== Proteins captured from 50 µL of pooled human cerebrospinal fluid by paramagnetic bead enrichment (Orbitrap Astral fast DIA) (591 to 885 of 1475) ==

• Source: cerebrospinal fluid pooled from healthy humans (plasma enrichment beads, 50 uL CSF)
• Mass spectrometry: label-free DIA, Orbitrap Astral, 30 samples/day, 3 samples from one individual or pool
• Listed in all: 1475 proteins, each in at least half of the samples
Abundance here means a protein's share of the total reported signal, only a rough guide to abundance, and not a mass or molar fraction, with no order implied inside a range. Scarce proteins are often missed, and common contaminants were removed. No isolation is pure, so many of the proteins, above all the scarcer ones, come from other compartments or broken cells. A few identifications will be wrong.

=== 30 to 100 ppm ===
symbol	protein
ABCA2	ATP-binding cassette sub-family A member 2
ADAM11	Disintegrin and metalloproteinase domain-containing protein 11
ADAM23	Disintegrin and metalloproteinase domain-containing protein 23
ADAMDEC1	ADAM DEC1
ADAMTS2	A disintegrin and metalloproteinase with thrombospondin motifs 2
ALDH1A1	Aldehyde dehydrogenase 1A1
ANGPTL2	Angiopoietin-related protein 2
ANXA1	Annexin A1
APMAP	Adipocyte plasma membrane-associated protein
ASPH	Aspartyl/asparaginyl beta-hydroxylase
ATP1A1	Sodium/potassium-transporting ATPase subunit alpha-1
AZGP1	Zinc-alpha-2-glycoprotein
B3GALNT1	UDP-GalNAc:beta-1,3-N-acetylgalactosaminyltransferase 1
B4GALNT1	Beta-1,4 N-acetylgalactosaminyltransferase 1
B4GALT5	Beta-1,4-galactosyltransferase 5
BCHE	Cholinesterase
BPIFB1	BPI fold-containing family B member 1
C1GALT1	Glycoprotein-N-acetylgalactosamine 3-beta-galactosyltransferase 1
CACHD1	VWFA and cache domain-containing protein 1
CACNA2D1	Voltage-dependent calcium channel subunit alpha-2/delta-1
CACNA2D3	Voltage-dependent calcium channel subunit alpha-2/delta-3
CADM1	Cell adhesion molecule 1
CALB1	Calbindin
CAP1	Adenylyl cyclase-associated protein 1
CBLN4	Cerebellin-4
CD5L	CD5 antigen-like
CD81	CD81 antigen
CHI3L2	Chitinase-3-like protein 2
CHID1	Chitinase domain-containing protein 1
CHST1	Carbohydrate sulfotransferase 1
CHST3	Carbohydrate sulfotransferase 3
CKB	Creatine kinase B-type
CLIC1	Chloride intracellular channel protein 1
CNTN6	Contactin-6
COCH	Cochlin
COL11A1	Collagen alpha-1(XI) chain
COL12A1	Collagen alpha-1(XII) chain
COL21A1	Collagen alpha-1(XXI) chain
COL5A2	Collagen alpha-2(V) chain
COLEC11	Collectin-11
COLEC12	Collectin-12
COMP	Cartilage oligomeric matrix protein
CORO1A	Coronin-1A
CPXM2	Inactive carboxypeptidase-like protein X2
CSPG4	Chondroitin sulfate proteoglycan 4
CTBS	Di-N-acetylchitobiase
DIPK1C	Divergent protein kinase domain 1C
DIPK2B	Divergent protein kinase domain 2B
DSG2	Desmoglein-2
EDIL3	EGF-like repeat and discoidin I-like domain-containing protein 3
EFNA3	Ephrin-A3
EPHB6	Ephrin type-B receptor 6
ESD	S-formylglutathione hydrolase
F11	Coagulation factor XI
F13A1	Coagulation factor XIII A chain
F13B	Coagulation factor XIII B chain
FOLR1	Folate receptor alpha
FSCN1	Fascin
FUCA2	Plasma alpha-L-fucosidase
GALNT13	Polypeptide N-acetylgalactosaminyltransferase 13
GALNT15	Polypeptide N-acetylgalactosaminyltransferase 15
GALNT18	Polypeptide N-acetylgalactosaminyltransferase 18
GDA	Guanine deaminase
GDI2	Rab GDP dissociation inhibitor beta
GLG1	Golgi apparatus protein 1
GMFB	Glia maturation factor beta
GNAI2	Guanine nucleotide-binding protein G(i) subunit alpha-2
GOT2	Aspartate aminotransferase, mitochondrial
GPI	Glucose-6-phosphate isomerase
GPLD1	Phosphatidylinositol-glycan-specific phospholipase D
GPM6A	Neuronal membrane glycoprotein M6-a
GSTO1	Glutathione S-transferase omega-1
H1-5	Histone H1.5
HBD	Hemoglobin subunit delta
HPRT1	Hypoxanthine-guanine phosphoribosyltransferase
HS6ST1	Heparan-sulfate 6-O-sulfotransferase 1
HSP90AB1	Heat shock protein HSP 90-beta
HSPA1A/HSPA1B	Heat shock 70 kDa protein 1A
IDS	Iduronate 2-sulfatase
IGF2R	Cation-independent mannose-6-phosphate receptor
IGHV1-69	Immunoglobulin heavy variable 1-69
IGHV2-26	Immunoglobulin heavy variable 2-26
IGHV3-38	Probable non-functional immunoglobulin heavy variable 3-38
IGLL1	Immunoglobulin lambda-like polypeptide 1
IGLV1-36	Immunoglobulin lambda variable 1-36
IMPA1	Inositol monophosphatase 1
ITIH3	Inter-alpha-trypsin inhibitor heavy chain H3
KRT19	Keratin, type I cytoskeletal 19
LAMA5	Laminin subunit alpha-5
LAMC3	Laminin subunit gamma-3
LGALS3	Galectin-3
LIPA	Lysosomal acid lipase/cholesteryl ester hydrolase
LMAN2	Vesicular integral-membrane protein VIP36
MAN1A2	Mannosyl-oligosaccharide 1,2-alpha-mannosidase IB
MAN1B1	Endoplasmic reticulum mannosyl-oligosaccharide 1,2-alpha-mannosidase
MAN2B1	Lysosomal alpha-mannosidase
MANEAL	Glycoprotein endo-alpha-1,2-mannosidase-like protein
MAP1LC3B2/MAP1LC3B/MAP1LC3A	Microtubule-associated protein 1 light chain 3 beta 2
MDGA2	MAM domain-containing glycosylphosphatidylinositol anchor protein 2
MDH2	Malate dehydrogenase, mitochondrial
METRNL	Meteorin-like protein
MMP17	Matrix metalloproteinase-17
MST1	Hepatocyte growth factor-like protein
MYOC	Myocilin
NAXE	NAD(P)H-hydrate epimerase
NEU1	Sialidase-1
NICOL1	NELL2-interacting cell ontogeny regulator 1
NID2	Nidogen-2
NXPH2	Neurexophilin-2
OLFM2	Noelin-2
PCDH1	Protocadherin-1
PCDH10	Protocadherin-10
PCDH7	Protocadherin-7
PCDHAC2	Protocadherin alpha-C2
PCDHGC5	Protocadherin gamma-C5
PCSK2	Neuroendocrine convertase 2
PCYOX1	Prenylcysteine oxidase 1
PDGFA	Platelet-derived growth factor subunit A
PDIA4	Protein disulfide-isomerase A4
PFN1	Profilin-1
PGAM1	Phosphoglycerate mutase 1
PGM1	Phosphoglucomutase-1
PIGR	Polymeric immunoglobulin receptor
PODN	Podocan
POSTN	Periostin
PPIC	Peptidyl-prolyl cis-trans isomerase C
PTK7	Inactive tyrosine-protein kinase 7
RAB14	Ras-related protein Rab-14
ROBO2	Roundabout homolog 2
S100A11	Protein S100-A11
S100A4	Protein S100-A4
S100A9	Protein S100-A9
SEMA3A	Semaphorin-3A
SEMA6D	Semaphorin-6D
SERPINA10	Protein Z-dependent protease inhibitor
SFRP2	Secreted frizzled-related protein 2
SIL1	Nucleotide exchange factor SIL1
SLITRK2	SLIT and NTRK-like protein 2
SLITRK4	SLIT and NTRK-like protein 4
SNCA	Alpha-synuclein
SOD1	Superoxide dismutase [Cu-Zn]
SOD2	Superoxide dismutase [Mn], mitochondrial
SORCS1	VPS10 domain-containing receptor SorCS1
SPON2	Spondin-2
SSC5D	Soluble scavenger receptor cysteine-rich domain-containing protein SSC5D
ST13	Hsc70-interacting protein
ST6GALNAC1	Alpha-N-acetylgalactosaminide alpha-2,6-sialyltransferase 1
STAB1	Stabilin-1
STC2	Stanniocalcin-2
STX12	Syntaxin-12
STX7	Syntaxin-7
SUSD5	Sushi domain-containing protein 5
TGFB2	Transforming growth factor beta-2 proprotein
THSD4	Thrombospondin type-1 domain-containing protein 4
TIMP4	Metalloproteinase inhibitor 4
TKT	Transketolase
TMEM132B	Transmembrane protein 132B
TMEM132E	Transmembrane protein 132E
TMSB4X	Thymosin beta-4
TNC	Tenascin
TPI1	Triosephosphate isomerase
TXN	Thioredoxin
UBE2V1	Ubiquitin-conjugating enzyme E2 variant 1
UBE2V2	Ubiquitin-conjugating enzyme E2 variant 2
UNC5C	Netrin receptor UNC5C
VSIG4	V-set and immunoglobulin domain-containing protein 4
VSTM2B	V-set and transmembrane domain-containing protein 2B
WDR1	WD repeat-containing protein 1
YWHAH	14-3-3 protein eta

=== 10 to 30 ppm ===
symbol	protein_name
A4GALT	Lactosylceramide 4-alpha-galactosyltransferase
ADAM15	Disintegrin and metalloproteinase domain-containing protein 15
ADAMTS8	A disintegrin and metalloproteinase with thrombospondin motifs 8
ADGRB2	Adhesion G protein-coupled receptor B2
ADGRB3	Adhesion G protein-coupled receptor B3
ADIRF	Adipogenesis regulatory factor
AIF1	Allograft inflammatory factor 1
ALCAM	CD166 antigen
ANGPTL1	Angiopoietin-related protein 1
ANGPTL7	Angiopoietin-related protein 7
ANXA2	Annexin A2
ARPC4	Actin-related protein 2/3 complex subunit 4
ATF6B	Cyclic AMP-dependent transcription factor ATF-6 beta
B3GAT3	Galactosylgalactosylxylosylprotein 3-beta-glucuronosyltransferase 3
B4GALT2	Beta-1,4-galactosyltransferase 2
BOC	Brother of CDO
BSG	Basigin
C1QL3	Complement C1q-like protein 3
C1QTNF1	Complement C1q tumor necrosis factor-related protein 1
CA2	Carbonic anhydrase 2
CALM1/CALM2/CALM3	Calmodulin-1
CAMK2D	Calcium/calmodulin-dependent protein kinase type II subunit delta
CAPG	Macrophage-capping protein
CBR1	Carbonyl reductase [NADPH] 1
CHST10	Carbohydrate sulfotransferase 10
CHST15	Carbohydrate sulfotransferase 15
COL16A1	Collagen alpha-1(XVI) chain
COL8A1	Collagen alpha-1(VIII) chain
CRIP2	Cysteine-rich protein 2
CSF1	Macrophage colony-stimulating factor 1
CTSA	Lysosomal protective protein
DDAH1	N(G),N(G)-dimethylarginine dimethylaminohydrolase 1
DGCR2	Integral membrane protein DGCR2/IDD
DNASE2	Deoxyribonuclease-2-alpha
DPYSL2	Dihydropyrimidinase-related protein 2
EBI3	Interleukin-27 subunit beta
EFNB2	Ephrin-B2
EMILIN1	EMILIN-1
EMILIN2	EMILIN-2
ENPP5	Ectonucleotide pyrophosphatase/phosphodiesterase family member 5
ERP44	Endoplasmic reticulum resident protein 44
EXT2	Exostosin-2
FABP5	Fatty acid-binding protein 5
FHL1	Four and a half LIM domains protein 1
FKBP2	Peptidyl-prolyl cis-trans isomerase FKBP2
FKRP	Ribitol 5-phosphate transferase FKRP
FTH1	Ferritin heavy chain
GALNT3	Polypeptide N-acetylgalactosaminyltransferase 3
GALNT5	Polypeptide N-acetylgalactosaminyltransferase 5
GINM1	Glycoprotein integral membrane protein 1
GLA	Alpha-galactosidase A
GNAS	Neuroendocrine secretory protein 55
GNB1/GNB2	Guanine nucleotide-binding protein G(I)/G(S)/G(T) subunit beta-1
GSTP1	Glutathione S-transferase P
HLA-B/HLA-C	HLA class I histocompatibility antigen, B alpha chain
HMCN1	Hemicentin-1
HSPA2	Heat shock-related 70 kDa protein 2
HSPB1	Heat shock protein beta-1
IDH1	Isocitrate dehydrogenase [NADP] cytoplasmic
IGKV1-8	Immunoglobulin kappa variable 1-8
IGLV3-9/IGLV3-21	Immunoglobulin lambda variable 3-9
IGSF21	Immunoglobulin superfamily member 21
IL1RAP	Interleukin-1 receptor accessory protein
INAFM1	Putative transmembrane protein INAFM1
ITGB2	Integrin beta-2
JAG1	Protein jagged-1
KCTD12	BTB/POZ domain-containing protein KCTD12
KIT	Mast/stem cell growth factor receptor Kit
LAMA4	Laminin subunit alpha-4
LGMN	Legumain
LINGO3	Leucine-rich repeat and immunoglobulin-like domain-containing nogo receptor-interacting protein 3
LRG1	Leucine-rich alpha-2-glycoprotein
LRP8	Low-density lipoprotein receptor-related protein 8
LTA4H	Leukotriene A-4 hydrolase
LYVE1	Lymphatic vessel endothelial hyaluronic acid receptor 1
MANBA	Beta-mannosidase
MASP1	Mannan-binding lectin serine protease 1
MATN3	Matrilin-3
MEGF10	Multiple epidermal growth factor-like domains protein 10
METRN	Meteorin
MLEC	Malectin
MPO	Myeloperoxidase
MSTN	Growth/differentiation factor 8
MYL6	Myosin light polypeptide 6
NDST1	Bifunctional heparan sulfate N-deacetylase/N-sulfotransferase 1
NHERF1	Na(+)/H(+) exchange regulatory cofactor NHE-RF1
NOTCH3	Neurogenic locus notch homolog protein 3
NSF	Vesicle-fusing ATPase
OLFML2B	Olfactomedin-like protein 2B
ORM2	Alpha-1-acid glycoprotein 2
PALM	Paralemmin-1
PBXIP1	Pre-B-cell leukemia transcription factor-interacting protein 1
PCDH8	Protocadherin-8
PDCD6IP	Programmed cell death 6-interacting protein
PDYN	Proenkephalin-B
PENK	Proenkephalin-A
PON3	Serum paraoxonase/lactonase 3
PRDX5	Peroxiredoxin-5, mitochondrial
PRSS23	Serine protease 23
PTPRR	Receptor-type tyrosine-protein phosphatase R
PTPRT	Receptor-type tyrosine-protein phosphatase T
RCN1	Reticulocalbin-1
RDX	Radixin
RTBDN	Retbindin
SCIN	Scinderin
SCPEP1	Retinoid-inducible serine carboxypeptidase
SEMA3C	Semaphorin-3C
SEMA6A	Semaphorin-6A
SEZ6L2	Seizure 6-like protein 2
SF3A1	Splicing factor 3A subunit 1
SFRP4	Secreted frizzled-related protein 4
SLITRK3	SLIT and NTRK-like protein 3
SLITRK5	SLIT and NTRK-like protein 5
SNCG	Gamma-synuclein
SORL1	Sortilin-related receptor
SUMF2	Inactive C-alpha-formylglycine-generating enzyme 2
TBCA	Tubulin-specific chaperone A
TIE1	Tyrosine-protein kinase receptor Tie-1
TMED4	Transmembrane emp24 domain-containing protein 4
TRIL	TLR4 interactor with leucine rich repeats
TSKU	Tsukushi
TUBA1B/TUBA1A/TUBA1C	Tubulin alpha-1B chain
TXNDC5	Thioredoxin domain-containing protein 5
TXNRD1	Thioredoxin reductase 1, cytoplasmic
VIT	Vitrin
YWHAB	14-3-3 protein beta/alpha